Title: COL11A2 (collagen type XI alpha 2 chain), Sus scrofa

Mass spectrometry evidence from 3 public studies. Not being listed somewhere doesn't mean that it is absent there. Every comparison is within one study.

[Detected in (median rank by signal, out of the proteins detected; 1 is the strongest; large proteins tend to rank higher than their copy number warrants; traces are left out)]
• articular cartilage: #10 of 520 (1 study)
• cartilage: #5 of 54 (1 study)
• longissimus dorsi muscle: #2200 of 5100 (1 study)

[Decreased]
• 6 months vs 0 months old, large-body Lijiang pigs [longissimus dorsi muscle of large-body Lijiang pigs]: quantified only in large 0 mo (n=3)